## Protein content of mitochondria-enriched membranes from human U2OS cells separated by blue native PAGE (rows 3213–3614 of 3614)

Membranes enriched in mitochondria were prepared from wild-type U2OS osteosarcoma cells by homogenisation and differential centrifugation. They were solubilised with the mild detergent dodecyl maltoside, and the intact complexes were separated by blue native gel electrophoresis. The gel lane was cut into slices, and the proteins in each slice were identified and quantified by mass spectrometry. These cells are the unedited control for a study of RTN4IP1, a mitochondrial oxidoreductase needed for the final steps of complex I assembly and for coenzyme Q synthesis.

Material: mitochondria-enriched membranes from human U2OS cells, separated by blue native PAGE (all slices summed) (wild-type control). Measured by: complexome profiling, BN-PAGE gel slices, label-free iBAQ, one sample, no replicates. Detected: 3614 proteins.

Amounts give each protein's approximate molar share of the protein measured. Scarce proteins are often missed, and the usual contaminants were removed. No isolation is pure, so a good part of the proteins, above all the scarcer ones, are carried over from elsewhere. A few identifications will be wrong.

| rank | symbol | amount (ppm) | usual location |
| --- | --- | --- | --- |
| 3213 | NIPBL | 3.4 | nucleus and chromosome |
| 3214 | BCKDK | 3.4 | mitochondrion |
| 3215 | AMPH | 3.4 | cytoplasmic vesicle and secretory vesicle |
| 3216 | LIMK2 | 3.4 | cytoplasm and cytoskeleton |
| 3217 | STAMBPL1 | 3.4 |  |
| 3218 | MIEF2 | 3.4 | mitochondrion |
| 3219 | DPY19L1 | 3.4 | endoplasmic reticulum |
| 3220 | CCAR1 | 3.4 | cytoplasm and perinuclear region |
| 3221 | DOCK7 | 3.4 | cell projection and axon |
| 3222 | GPC4 | 3.4 | cell membrane and secreted |
| 3223 | WASL | 3.4 | cytoplasm and cytoskeleton |
| 3224 | TCOF1 | 3.4 | nucleus and nucleolus |
| 3225 | FAF1 | 3.4 | nucleus |
| 3226 | ATP8B2 | 3.4 | cell membrane and endoplasmic reticulum |
| 3227 | PPIL2 | 3.3 | nucleus |
| 3228 | KANK2 | 3.3 | cytoplasm and mitochondrion |
| 3229 | PCNX1 | 3.3 | membrane |
| 3230 | C1orf43 | 3.3 | membrane and Golgi |
| 3231 | IDI1 | 3.3 | peroxisome |
| 3232 | POTEF | 3.3 | cytoplasm and cell cortex |
| 3233 | ABL1 | 3.3 | cytoplasm and cytoskeleton |
| 3234 | KIF5C/KIF5A | 3.3 | cytoplasm and cytoskeleton |
| 3235 | APPL2 | 3.3 | early endosome membrane and nucleus |
| 3236 | SYNE1 | 3.3 | nucleus and cytoplasm |
| 3237 | EIF2B3 | 3.2 | cytoplasm and cytosol |
| 3238 | STX2 | 3.2 | membrane |
| 3239 | METTL9 | 3.2 | endoplasmic reticulum and mitochondrion |
| 3240 | LAMA5 | 3.2 | secreted and extracellular space |
| 3241 | JPT1 | 3.2 | nucleus and cytoplasm |
| 3242 | RRAGA/RRAGB | 3.2 | cytoplasm and nucleus |
| 3243 | MRAS | 3.2 | cell membrane |
| 3244 | SPG11 | 3.2 | cytoplasm and cytosol |
| 3245 | TDP2 | 3.2 | nucleus and pml body |
| 3246 | WDFY1 | 3.2 | early endosome |
| 3247 | UBASH3B | 3.1 | cytoplasm and nucleus |
| 3248 | MAD2L1 | 3.1 | nucleus and chromosome |
| 3249 | LARP1 | 3.1 | cytoplasm and cytoplasmic granule |
| 3250 | ASS1 | 3.1 | cytoplasm and cytosol |
| 3251 | PIGO | 3.1 | endoplasmic reticulum |
| 3252 | PDE10A | 3.1 | cytoplasm and cytosol |
| 3253 | NUP98 | 3.1 | nucleus and nuclear pore complex |
| 3254 | PIGG | 3.1 | endoplasmic reticulum |
| 3255 | NUP54 | 3.1 | nucleus and nuclear pore complex |
| 3256 | RALY | 3 | nucleus |
| 3257 | MAN2B2 | 3 | secreted |
| 3258 | PITPNA | 3 | cytoplasm and nucleus |
| 3259 | LMNB2 | 3 | nucleus |
| 3260 | HYDIN | 3 | cell projection and cilium |
| 3261 | TPX2 | 3 | nucleus and cytoplasm |
| 3262 | TGFBR1/ACVR1C/ACVR1B | 3 | cell membrane and cell junction |
| 3263 | IFT20 | 3 | Golgi and cytoplasm |
| 3264 | PIK3R4 | 3 | late endosome and cytoplasmic vesicle |
| 3265 | SIRT5 | 3 | mitochondrion and cytoplasm |
| 3266 | ANKLE2 | 3 | endoplasmic reticulum |
| 3267 | MAPK3 | 3 | cytoplasm and nucleus |
| 3268 | SNTA1 | 2.9 | cell membrane and sarcolemma |
| 3269 | VPS35L | 2.9 | membrane and endosome |
| 3270 | GMPR2 | 2.9 |  |
| 3271 | GEMIN4 | 2.9 | cytoplasm and nucleus |
| 3272 | CAST | 2.9 |  |
| 3273 | ANKRD17/ANKHD1 | 2.9 | cytoplasm and nucleus |
| 3274 | CRELD1 | 2.9 | membrane |
| 3275 | FYCO1 | 2.9 | cytoplasmic vesicle and autophagosome |
| 3276 | BPIFB1 | 2.8 | secreted |
| 3277 | CES3 | 2.8 | endoplasmic reticulum |
| 3278 | NECTIN1 | 2.8 | cell membrane and cell junction |
| 3279 | PTER | 2.8 | cytoplasm and cytosol |
| 3280 | PATJ | 2.8 | cell junction and tight junction |
| 3281 | PARP14 | 2.8 | nucleus and cytoplasm |
| 3282 | STAU2 | 2.8 | cytoplasm and nucleus |
| 3283 | GPR180 | 2.8 | membrane |
| 3284 | TRUB1 | 2.8 | nucleus and cytoplasm |
| 3285 | FOXRED2 | 2.7 | endoplasmic reticulum |
| 3286 | NUDCD3 | 2.7 |  |
| 3287 | UNC45A | 2.7 | cytoplasm and perinuclear region |
| 3288 | SPECC1L | 2.7 | cytoplasm and cytoskeleton |
| 3289 | CSTF3 | 2.7 | nucleus |
| 3290 | IPO8 | 2.7 | cytoplasm and nucleus |
| 3291 | VANGL2 | 2.7 | cell membrane |
| 3292 | ITPR2 | 2.7 | endoplasmic reticulum and cytoplasmic vesicle |
| 3293 | GAS2L1 | 2.7 | cytoplasm and cytoskeleton |
| 3294 | SMU1 | 2.7 | cytoplasm and nucleus |
| 3295 | EPS15 | 2.7 | cytoplasm and cell membrane |
| 3296 | GTF3C3 | 2.7 | nucleus |
| 3297 | TNFAIP2 | 2.7 |  |
| 3298 | RCOR1/RCOR3 | 2.7 | nucleus |
| 3299 | MPRIP | 2.7 | cytoplasm and cytoskeleton |
| 3300 | AUH | 2.7 | mitochondrion |
| 3301 | RCC2 | 2.7 | nucleus and nucleolus |
| 3302 | DBN1 | 2.6 | cytoplasm and cell projection |
| 3303 | EPHX2 | 2.6 | cytoplasm and peroxisome |
| 3304 | GORASP2 | 2.6 | Golgi and endoplasmic reticulum |
| 3305 | SETD3 | 2.6 | cytoplasm and nucleus |
| 3306 | PLD2 | 2.6 | cell membrane |
| 3307 | CD99L2 | 2.6 | cell membrane and cell junction |
| 3308 | FHAD1 | 2.6 | cell projection and cilium |
| 3309 | EPG5 | 2.6 | cytoplasm and perinuclear region |
| 3310 | MYLK | 2.6 | cytoplasm and cell projection |
| 3311 | ZDHHC5 | 2.6 | cell membrane and synapse |
| 3312 | ELP3 | 2.6 | cytoplasm and nucleus |
| 3313 | XPOT | 2.5 | nucleus and cytoplasm |
| 3314 | TNPO3 | 2.5 | nucleus and cytoplasm |
| 3315 | PEX3 | 2.5 | peroxisome |
| 3316 | ADISSP | 2.5 | secreted |
| 3317 | MYO1E | 2.5 | cytoplasm and cytoskeleton |
| 3318 | ARHGEF1 | 2.5 | cytoplasm and membrane |
| 3319 | RPL6 | 2.5 | cytoplasm and cytosol |
| 3320 | XPO7 | 2.5 | cytoplasm and nucleus |
| 3321 | AFAP1 | 2.5 | cytoplasm and cytoskeleton |
| 3322 | LRRC8E | 2.4 | cell membrane and endoplasmic reticulum |
| 3323 | MTG2 | 2.4 | mitochondrion |
| 3324 | ABLIM1 | 2.4 | cytoplasm and cytoskeleton |
| 3325 | SMPD4 | 2.4 | endoplasmic reticulum and Golgi |
| 3326 | JAGN1 | 2.4 | endoplasmic reticulum |
| 3327 | CBR4 | 2.4 | mitochondrion |
| 3328 | UBA2 | 2.4 | cytoplasm and nucleus |
| 3329 | VPS50 | 2.4 | recycling endosome and membrane |
| 3330 | UBFD1 | 2.4 |  |
| 3331 | MDC1 | 2.4 | nucleus and chromosome |
| 3332 | TNS1 | 2.4 | cell surface and cell junction |
| 3333 | MTOR | 2.4 | lysosome and endoplasmic reticulum |
| 3334 | TRAPPC10 | 2.4 | Golgi |
| 3335 | NCAM2 | 2.4 | cell membrane |
| 3336 | TEX10 | 2.3 | nucleus and nucleoplasm |
| 3337 | TRAF7 | 2.3 | cytoplasmic vesicle and cytoplasm |
| 3338 | CDKAL1 | 2.3 | endoplasmic reticulum |
| 3339 | LRWD1 | 2.3 | nucleus and chromosome |
| 3340 | DDX46 | 2.3 | nucleus and cajal body |
| 3341 | SART1 | 2.3 | nucleus |
| 3342 | ATP13A1 | 2.3 | endoplasmic reticulum |
| 3343 | CES2 | 2.3 | endoplasmic reticulum |
| 3344 | RFC4 | 2.3 | nucleus |
| 3345 | CARM1 | 2.3 | nucleus and cytoplasm |
| 3346 | EPS8 | 2.3 | cytoplasm and cell cortex |
| 3347 | NFKB2 | 2.3 | nucleus and cytoplasm |
| 3348 | WASHC4 | 2.3 | early endosome |
| 3349 | SLAIN2 | 2.2 | cytoplasm and cytoskeleton |
| 3350 | HOMER1 | 2.2 | cytoplasm and postsynaptic density |
| 3351 | RPL18A | 2.2 | cytoplasm |
| 3352 | RIPOR1 | 2.2 | cytoplasm and Golgi |
| 3353 | GBF1 | 2.2 | Golgi and endoplasmic reticulum |
| 3354 | RBM26 | 2.2 |  |
| 3355 | PMS2 | 2.2 | nucleus |
| 3356 | AGL | 2.2 | cytoplasm |
| 3357 | PDZD8 | 2.2 | endoplasmic reticulum |
| 3358 | ELMO2 | 2.2 | cytoplasm and cytosol |
| 3359 | STK10 | 2.2 | cell membrane |
| 3360 | TRIO | 2.2 | cytoplasm and cell projection |
| 3361 | NUP88 | 2.2 | nucleus and nuclear pore complex |
| 3362 | CNTNAP1 | 2.2 | membrane and cell junction |
| 3363 | EXOSC10 | 2.2 | cytoplasm and nucleus |
| 3364 | SLCO4A1 | 2.1 | cell membrane |
| 3365 | SYNE2 | 2.1 | nucleus and sarcoplasmic reticulum membrane |
| 3366 | NUP37 | 2.1 | chromosome and centromere |
| 3367 | CAMSAP2 | 2.1 | cytoplasm and cytoskeleton |
| 3368 | LIN7A | 2.1 | cell membrane and basolateral cell membrane |
| 3369 | HELZ | 2.1 | nucleus |
| 3370 | NGRN | 2.1 | nucleus and secreted |
| 3371 | TBC1D10B | 2.1 | cytoplasm and cell membrane |
| 3372 | RABGGTA | 2.1 |  |
| 3373 | SEC24D | 2 | cytoplasmic vesicle and copii-coated vesicle membrane |
| 3374 | AACS | 2 | cytoplasm and cytosol |
| 3375 | CHST14 | 2 | Golgi |
| 3376 | BYSL | 2 | cytoplasm and nucleus |
| 3377 | ZC3H14 | 2 | nucleus and cytoplasm |
| 3378 | H1-10 | 2 | nucleus and chromosome |
| 3379 | SAFB/SAFB2 | 2 | nucleus |
| 3380 | WASH6P/WASH3P/WASH2P/… | 2 | early endosome membrane and recycling endosome membrane |
| 3381 | KIAA1217 | 2 | cytoplasm and cytoskeleton |
| 3382 | FBXL20 | 2 | cytoplasm |
| 3383 | KDM2A | 2 | nucleus and nucleoplasm |
| 3384 | SLC44A2 | 1.9 | cell membrane and mitochondrion |
| 3385 | COG4 | 1.9 | cytoplasm and cytosol |
| 3386 | METTL13 | 1.9 | cytoplasm and nucleus |
| 3387 | ATG7 | 1.9 | cytoplasm and preautophagosomal structure |
| 3388 | NDRG2 | 1.9 | cytoplasm and perinuclear region |
| 3389 | DENND10/DENND10P1 | 1.9 | late endosome |
| 3390 | GABPA | 1.9 | nucleus |
| 3391 | SHTN1 | 1.9 | perikaryon and cell projection |
| 3392 | FANCI | 1.9 | nucleus and cytoplasm |
| 3393 | IL6ST | 1.9 | cell membrane and secreted |
| 3394 | PALM3 | 1.9 | cytoplasm and cell membrane |
| 3395 | EP300/CREBBP | 1.9 | cytoplasm and nucleus |
| 3396 | BICD2 | 1.9 | Golgi and cytoplasm |
| 3397 | LIMA1 | 1.9 | cytoplasm and cell junction |
| 3398 | ARAP1 | 1.8 | cytoplasm and Golgi |
| 3399 | FNTB | 1.8 |  |
| 3400 | TULP3 | 1.8 | nucleus and cell membrane |
| 3401 | ACAP2 | 1.8 | cell membrane and endosome membrane |
| 3402 | SARDH | 1.8 | mitochondrion |
| 3403 | NEDD4/NEDD4L | 1.8 | cytoplasm and nucleus |
| 3404 | DLGAP5 | 1.8 | nucleus and cytoplasm |
| 3405 | SEPTIN8 | 1.8 | cytoplasm and cytoskeleton |
| 3406 | EHBP1 | 1.8 | cytoplasm and membrane |
| 3407 | SAE1 | 1.8 | nucleus |
| 3408 | USP11 | 1.8 | nucleus and cytoplasm |
| 3409 | RB1CC1 | 1.7 | nucleus and cytoplasm |
| 3410 | GAPVD1 | 1.7 | membrane and endosome |
| 3411 | VIRMA | 1.7 | nucleus and nucleoplasm |
| 3412 | AP5B1 | 1.7 |  |
| 3413 | NONO | 1.7 | nucleus and nucleolus |
| 3414 | USP6NL | 1.7 | Golgi and cytoplasmic vesicle |
| 3415 | SMCR8 | 1.7 | cytoplasm and nucleus |
| 3416 | FAP | 1.7 | cell surface and cell membrane |
| 3417 | ITGA4 | 1.6 | membrane |
| 3418 | PLXNA2 | 1.6 | cell membrane |
| 3419 | CHML | 1.6 | cytoplasm and cytosol |
| 3420 | TCAF1 | 1.6 | cell membrane |
| 3421 | LRBA | 1.6 | cell membrane and endoplasmic reticulum |
| 3422 | DNAH3 | 1.6 | cytoplasm and cytoskeleton |
| 3423 | ATAD3B | 1.6 | mitochondrion |
| 3424 | WAPL | 1.5 | nucleus and chromosome |
| 3425 | LTN1 | 1.5 | cytoplasm and cytosol |
| 3426 | ARHGAP29 | 1.5 |  |
| 3427 | IGSF1 | 1.5 | membrane and secreted |
| 3428 | TBK1 | 1.5 | cytoplasm |
| 3429 | PI4KA | 1.5 | cytoplasm and cell membrane |
| 3430 | ZC3H11A | 1.5 | nucleus |
| 3431 | CUL1 | 1.5 |  |
| 3432 | CARMIL1 | 1.5 | cytoplasm and cytoskeleton |
| 3433 | DNAJC2 | 1.5 | nucleus and cytoplasm |
| 3434 | TRIM47 | 1.5 | cytoplasm and nucleus |
| 3435 | NUP153 | 1.5 | nucleus and nuclear pore complex |
| 3436 | CWF19L1 | 1.5 |  |
| 3437 | WDR11 | 1.4 | cytoplasm and cytoskeleton |
| 3438 | ITGB3 | 1.4 | cell membrane and cell projection |
| 3439 | IFRD2 | 1.4 |  |
| 3440 | ANK2 | 1.4 | cytoplasm and cytoskeleton |
| 3441 | INTS1 | 1.4 | nucleus |
| 3442 | HEATR6 | 1.4 |  |
| 3443 | COMMD5 | 1.4 | cytoplasm and nucleus |
| 3444 | ANKH | 1.4 | cell membrane |
| 3445 | FAM114A1 | 1.4 | cytoplasm |
| 3446 | UPF2 | 1.4 | cytoplasm and perinuclear region |
| 3447 | DIAPH2 | 1.4 | cytoplasm and cytosol |
| 3448 | FN3KRP | 1.4 |  |
| 3449 | BCAR1 | 1.4 | cell junction and focal adhesion |
| 3450 | USP15 | 1.4 | cytoplasm and nucleus |
| 3451 | XPR1 | 1.3 | cell membrane |
| 3452 | LRP6 | 1.3 | cell membrane and endoplasmic reticulum |
| 3453 | CLIP2 | 1.3 | cytoplasm and cytoskeleton |
| 3454 | SPAG5 | 1.3 | cytoplasm and cytoskeleton |
| 3455 | NUP133 | 1.3 | nucleus and nuclear pore complex |
| 3456 | SUPT5H | 1.3 | nucleus |
| 3457 | OTUD7A | 1.3 | cytoplasm and nucleus |
| 3458 | USP47 | 1.3 | cytoplasm |
| 3459 | DDX21/DDX50 | 1.2 | nucleus and nucleolus |
| 3460 | COG2 | 1.2 | Golgi |
| 3461 | RBM14 | 1.2 | nucleus and nucleolus |
| 3462 | DTNA | 1.2 | cytoplasm and synapse |
| 3463 | KIAA0319L | 1.2 | cytoplasmic granule membrane and Golgi |
| 3464 | TBC1D1 | 1.2 | nucleus |
| 3465 | EIPR1 | 1.2 | Golgi |
| 3466 | PCNX3 | 1.2 | membrane |
| 3467 | TRAF2 | 1.2 | cytoplasm |
| 3468 | CGN | 1.2 | cell junction and tight junction |
| 3469 | ARFGEF2 | 1.2 | cytoplasm and membrane |
| 3470 | LAMB2 | 1.2 | secreted and extracellular space |
| 3471 | LRP8 | 1.2 | cell membrane and secreted |
| 3472 | ATP8A1 | 1.2 | cytoplasmic vesicle and secretory vesicle |
| 3473 | NRK | 1.2 |  |
| 3474 | AHCTF1 | 1.2 | cytoplasm and nucleus |
| 3475 | DHPS | 1.2 |  |
| 3476 | TMEM67 | 1.2 | cell membrane and endoplasmic reticulum |
| 3477 | UBR4 | 1.2 | cytoplasm and cytoskeleton |
| 3478 | SNRNP200 | 1.2 | nucleus |
| 3479 | RASAL2 | 1.1 |  |
| 3480 | MYO5A | 1.1 |  |
| 3481 | TRAPPC11 | 1.1 | Golgi |
| 3482 | CMYA5 | 1.1 | nucleus and sarcoplasmic reticulum |
| 3483 | ATP8A2 | 1.1 | membrane and Golgi |
| 3484 | LIMCH1 | 1.1 | cytoplasm and cytoskeleton |
| 3485 | STARD9 | 1.1 | cytoplasm and cytoskeleton |
| 3486 | TBCC | 1.1 | cytoplasm |
| 3487 | TANC2 | 1.1 | cell projection and dendritic spine |
| 3488 | BLTP2 | 1.1 | cell membrane and endoplasmic reticulum |
| 3489 | EPB41 | 1.1 | cytoplasm and cytoskeleton |
| 3490 | USP9X | 1.1 | cytoplasm and cytosol |
| 3491 | DYNC2H1 | 1.1 | cytoplasm and cytoskeleton |
| 3492 | SUN2 | 1.1 | nucleus and endosome membrane |
| 3493 | SPAG9 | 1.1 | cytoplasm and perinuclear region |
| 3494 | RIF1 | 1.1 | nucleus and chromosome |
| 3495 | NDST1 | 1.1 | Golgi |
| 3496 | CACNA2D2 | 1.1 | membrane |
| 3497 | CDCA8 | 1 | nucleus and nucleolus |
| 3498 | GAN | 1 | cytoplasm and cytoskeleton |
| 3499 | GSDMD | 1 | cytoplasm and cytosol |
| 3500 | KLC4 | 1 | cytoplasm and cytoskeleton |
| 3501 | NUP188 | 1 | nucleus and nuclear pore complex |
| 3502 | LAMC2 | 0.99 | secreted and extracellular space |
| 3503 | OSBPL6 | 0.99 | cytoplasm and cytosol |
| 3504 | CCDC186 | 0.98 |  |
| 3505 | SDK1 | 0.98 | cell membrane and synapse |
| 3506 | CENPE | 0.97 | chromosome and centromere |
| 3507 | SEMA4C | 0.97 | postsynaptic density membrane and cytoplasmic vesicle |
| 3508 | MAGI1 | 0.97 | cell junction and tight junction |
| 3509 | LRCH3 | 0.97 | cytoplasm |
| 3510 | COL5A1 | 0.95 | secreted and extracellular space |
| 3511 | RASA1 | 0.94 | cytoplasm |
| 3512 | KIF14 | 0.94 | nucleus and cytoplasm |
| 3513 | USP3 | 0.94 | nucleus and cytoplasm |
| 3514 | SMARCB1 | 0.94 | nucleus |
| 3515 | PRKCQ | 0.93 | cytoplasm and cell membrane |
| 3516 | ANKRD50 | 0.92 | endosome |
| 3517 | NEMP1 | 0.9 | nucleus |
| 3518 | VASN | 0.89 | membrane and secreted |
| 3519 | EXOSC7 | 0.89 | nucleus and nucleolus |
| 3520 | POP1 | 0.88 | nucleus and nucleolus |
| 3521 | CIP2A | 0.88 | cytoplasm and chromosome |
| 3522 | PARP4 | 0.88 | cytoplasm and nucleus |
| 3523 | DHX36 | 0.88 | nucleus and cytoplasm |
| 3524 | CRACR2A | 0.87 | cytoplasm and cytoskeleton |
| 3525 | TRIM33 | 0.87 | nucleus |
| 3526 | EPHB3 | 0.86 | cell membrane and cell projection |
| 3527 | NR2F6/NR2F2/NR2F1 | 0.86 | nucleus |
| 3528 | ELP1 | 0.84 | cytoplasm and nucleus |
| 3529 | MAP1A | 0.84 | cytoplasm and cytoskeleton |
| 3530 | MTUS1 | 0.83 | mitochondrion and Golgi |
| 3531 | ADGRG6 | 0.81 | cell membrane |
| 3532 | NMI | 0.81 | cytoplasm and nucleus |
| 3533 | QSER1 | 0.81 | chromosome |
| 3534 | RIMOC1 | 0.8 | cytoplasm and cytosol |
| 3535 | SIPA1L1 | 0.8 | cytoplasm and cytoskeleton |
| 3536 | IRF2BP1 | 0.78 | nucleus |
| 3537 | MAP3K7 | 0.78 | cytoplasm and cell membrane |
| 3538 | TCTN2 | 0.78 | membrane and cytoplasm |
| 3539 | EIF4G3 | 0.76 |  |
| 3540 | ZFYVE26 | 0.76 | cytoplasm and cytoskeleton |
| 3541 | TANC1 | 0.75 | postsynaptic density |
| 3542 | WASHC2C | 0.75 | early endosome membrane and cell membrane |
| 3543 | CBS | 0.75 | cytoplasm and nucleus |
| 3544 | DIDO1 | 0.73 | cytoplasm and nucleus |
| 3545 | TRAPPC9 | 0.72 | Golgi and endoplasmic reticulum |
| 3546 | SBF1 | 0.72 | cytoplasm and perinuclear region |
| 3547 | ARHGAP18 | 0.71 | cytoplasm |
| 3548 | IKBKG | 0.7 | cytoplasm and nucleus |
| 3549 | PSME4 | 0.67 | cytoplasm and cytosol |
| 3550 | HEATR5B | 0.67 | cytoplasm and perinuclear region |
| 3551 | DIP2B | 0.65 | cell projection and dendrite |
| 3552 | SKIC3 | 0.64 | cytoplasm and nucleus |
| 3553 | CYFIP2 | 0.63 | cytoplasm and nucleus |
| 3554 | MYBBP1A | 0.62 | cytoplasm and nucleus |
| 3555 | CLTCL1 | 0.6 | cytoplasmic vesicle membrane and membrane |
| 3556 | POLD1 | 0.6 | nucleus |
| 3557 | NAA25 | 0.58 | cytoplasm |
| 3558 | PPP1R10 | 0.57 | nucleus and chromosome |
| 3559 | INSR | 0.56 | cell membrane and late endosome |
| 3560 | MTNAP1 | 0.55 | mitochondrion |
| 3561 | DAAM1 | 0.54 | cytoplasm and cytoskeleton |
| 3562 | NCDN | 0.52 | cytoplasm and cytosol |
| 3563 | YLPM1 | 0.5 | nucleus |
| 3564 | TRAPPC8 | 0.5 | Golgi |
| 3565 | IREB2 | 0.5 | cytoplasm |
| 3566 | ASL | 0.5 |  |
| 3567 | PLCG1 | 0.5 | cell projection and lamellipodium |
| 3568 | OPLAH | 0.5 | cytoplasm and cytosol |
| 3569 | SKIC2 | 0.47 | nucleus and cytoplasm |
| 3570 | ERCC6L | 0.47 | chromosome and centromere |
| 3571 | ITPR1 | 0.46 | endoplasmic reticulum and cytoplasmic vesicle |
| 3572 | IFT140 | 0.46 | cytoplasm and cytoskeleton |
| 3573 | NCK1 | 0.45 | cytoplasm and endoplasmic reticulum |
| 3574 | ZFR | 0.44 | nucleus and cytoplasm |
| 3575 | SPTBN2 | 0.42 | cytoplasm and cytoskeleton |
| 3576 | DOP1B | 0.42 | early endosome membrane and Golgi |
| 3577 | MED24 | 0.41 | nucleus |
| 3578 | CDC42BPG | 0.4 | cytoplasm |
| 3579 | THRAP3 | 0.38 | nucleus and nucleoplasm |
| 3580 | PLXNA3 | 0.38 | cell membrane |
| 3581 | DHX29 | 0.35 | cytoplasm |
| 3582 | ATP10D | 0.35 | cell membrane and endoplasmic reticulum |
| 3583 | CAMSAP1 | 0.35 | cytoplasm and cytoskeleton |
| 3584 | DPP10 | 0.34 | cell membrane |
| 3585 | COL12A1 | 0.33 | secreted and extracellular space |
| 3586 | WDR7 | 0.33 |  |
| 3587 | IGDCC4 | 0.31 | cell membrane |
| 3588 | ZNF148 | 0.31 | nucleus |
| 3589 | STAT5A/STAT5B | 0.31 | cytoplasm and nucleus |
| 3590 | VPS13B | 0.3 | recycling endosome membrane and cytoplasmic vesicle |
| 3591 | COL6A3 | 0.29 | secreted and extracellular space |
| 3592 | U2SURP | 0.28 | nucleus |
| 3593 | DOCK5 | 0.28 | cytoplasm and cell membrane |
| 3594 | KIF20B | 0.25 | nucleus and cytoplasm |
| 3595 | RPTOR | 0.25 | lysosome and cytoplasm |
| 3596 | COIL | 0.24 | nucleus and cajal body |
| 3597 | PPP2R5D | 0.22 | cytoplasm and nucleus |
| 3598 | AQR | 0.21 | nucleus and nucleoplasm |
| 3599 | SETD1A | 0.21 | nucleus and chromosome |
| 3600 | POLR2A | 0.21 | nucleus and cytoplasm |
| 3601 | FBN2 | 0.21 | secreted and extracellular space |
| 3602 | BLTP1 | 0.2 | cell membrane and endoplasmic reticulum |
| 3603 | BTN3A3 | 0.19 | cell membrane |
| 3604 | ABCA3 | 0.19 | endosome and multivesicular body membrane |
| 3605 | DMXL1 | 0.19 |  |
| 3606 | SLC25A33/SLC25A36 | 0.19 | mitochondrion |
| 3607 | SACS | 0.18 | cytoplasm |
| 3608 | TTN | 0.18 | cytoplasm and nucleus |
| 3609 | MRI1 | 0.17 | nucleus and cytoplasm |
| 3610 | TRAPPC14 | 0.16 | cytoplasm and cytoskeleton |
| 3611 | ESPL1 | 0.15 | cytoplasm and nucleus |
| 3612 | HTT | 0.07 | cytoplasm and nucleus |
| 3613 | HERC1 | 0.032 | membrane and cytoplasm |
| 3614 | LAMA1 | 0.016 | secreted and extracellular space |